DBNL, Drebrin like, Gallus gallus

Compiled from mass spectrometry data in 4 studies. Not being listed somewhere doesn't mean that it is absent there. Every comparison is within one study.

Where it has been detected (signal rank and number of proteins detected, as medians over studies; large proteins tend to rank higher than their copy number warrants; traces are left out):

- liver [rank 670 of 5300 (1 study)]
- brain [rank 840 of 6300 (1 study)]
- DT40 cells [rank 750 of 4100 (1 study)]
- embryonic fibroblasts [rank 620 of 2300 (1 study)]